## PC 16:0_17:1

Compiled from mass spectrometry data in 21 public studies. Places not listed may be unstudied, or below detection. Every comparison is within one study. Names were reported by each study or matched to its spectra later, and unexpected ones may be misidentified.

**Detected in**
* ear skin (Mus musculus)	2 studies
* basal ganglia (Mus musculus)	2 studies
* cerebellum (Mus musculus)	2 studies
* cerebral cortex (Mus musculus)	2 studies
* hippocampus (Mus musculus)	2 studies
* hypothalamus (Mus musculus)	2 studies
* medulla (Mus musculus)	2 studies
* midbrain (Mus musculus)	2 studies
* olfactory bulb (Mus musculus)	2 studies
* pons (Mus musculus)	2 studies
* thalamus (Mus musculus)	2 studies
* right ventricle (Ovis aries)	2 studies
* 1771 cells (Canis lupus familiaris)	1 study
* 17CM98 cells (Canis lupus familiaris)	1 study
* Abram cells (Canis lupus familiaris)	1 study
* Angus cells (Canis lupus familiaris)	1 study
* Bliley cells (Canis lupus familiaris)	1 study
* C2 cells (Canis lupus familiaris)	1 study
* CML10C2 cells (Canis lupus familiaris)	1 study
* CML6M cells (Canis lupus familiaris)	1 study
* CMT12 cells (Canis lupus familiaris)	1 study
* CMT27 cells (Canis lupus familiaris)	1 study
* CTAC cells (Canis lupus familiaris)	1 study
* Cindy-HSA cells (Canis lupus familiaris)	1 study
* D17 cells (Canis lupus familiaris)	1 study
* DH82 cells (Canis lupus familiaris)	1 study
* Den-HSA cells (Canis lupus familiaris)	1 study
* Gracie cells (Canis lupus familiaris)	1 study
* HMPOS cells (Canis lupus familiaris)	1 study
* Jones cells (Canis lupus familiaris)	1 study
* Kinsey cells (Canis lupus familiaris)	1 study
* McKinley cells (Canis lupus familiaris)	1 study
* Moresco cells (Canis lupus familiaris)	1 study
* Nike cells (Canis lupus familiaris)	1 study
* OS24 cells (Canis lupus familiaris)	1 study
* OSA8 cells (Canis lupus familiaris)	1 study
* PARKS cells (Canis lupus familiaris)	1 study
* SB cells (Canis lupus familiaris)	1 study
* STSA-1 cells (Canis lupus familiaris)	1 study
* Tyler1 cells (Canis lupus familiaris)	1 study
* Tyler2 cells (Canis lupus familiaris)	1 study
* Yamane cells (Canis lupus familiaris)	1 study
* HEK293 cells (Homo sapiens)	1 study
* tongue (Homo sapiens)	1 study
* dedifferentiated liposarcoma cells (Homo sapiens)	1 study
* HCT116 spheroids (Homo sapiens)	1 study
* HT-29 spheroids (Homo sapiens)	1 study
* aortic valve (Homo sapiens)	1 study
* U2OS cells (Homo sapiens)	1 study
* PANC-1 cells (Homo sapiens)	1 study
* MIA PaCa-2 cells (Homo sapiens)	1 study
* Hep3B cells (Homo sapiens)	1 study
* brain (Mesocricetus auratus)	1 study
* C2C12 cells (Mus musculus)	1 study
* adrenal gland (Mus musculus)	1 study
* brain (Mus musculus)	1 study
* brown adipose tissue (Mus musculus)	1 study
* kidney (Mus musculus)	1 study
* liver (Mus musculus)	1 study
* skeletal muscle (Mus musculus)	1 study
* small intestine (Mus musculus)	1 study
* testis (Mus musculus)	1 study
* CD8+ T cells (Mus musculus)	1 study
* cultured cells (Mycoplasma mycoides)	1 study
* optic tectum (Xenopus laevis)	1 study

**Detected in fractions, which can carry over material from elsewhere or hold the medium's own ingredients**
* endothelial cells, extracellular vesicles (Mus musculus)	1 study
* skeletal muscle, mitochondria (Mus musculus)	1 study

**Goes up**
* low-fiber purified diet vs chow, both with anti-PD-1 [serum of female C57BL/6J mice bearing subcutaneous tumors]: 2-fold (n=8)

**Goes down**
* G6pd knockout vs G6pd control [activated splenic naive CD8+ T cells from male C57BL/6J mice, cultured with anti-CD3, anti-CD28 and IL-2 for 24 h]: 2.5-fold (n=3)
* Spade vs wild type at 10 weeks [ear skin of mice at 10 weeks of age]: 1.9-fold (n=3)
* oleic acid (24 h) vs basal medium, in wild-type PNPLA3 cells [human Hep3B cells expressing wild-type PNPLA3]: 1.6-fold (n=12)
* oleic acid (24 h) vs basal medium, in PNPLA3(I148M) cells [human Hep3B cells expressing PNPLA3(I148M)]: 1.7-fold (n=12)